**Clostridioides difficile Ribose-phosphate pyrophosphokinase (prs)**

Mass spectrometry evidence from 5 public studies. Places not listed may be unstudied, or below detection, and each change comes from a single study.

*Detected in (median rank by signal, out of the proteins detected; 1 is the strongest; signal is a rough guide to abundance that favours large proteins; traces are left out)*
cultured cells (Clostridioides difficile with Agathobacter rectalis)  rank 140 of 1700 (1 study)
cultured cells  rank 140 of 1600 (3 studies, 110 to 150)
spores  rank 210 of 1100 (1 study)

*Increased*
spores vs vegetative cells, in spores of Clostridioides difficile 630 vs vegetative cells of Clostridioides difficile 630 grown in culture: 1.7× (n=3)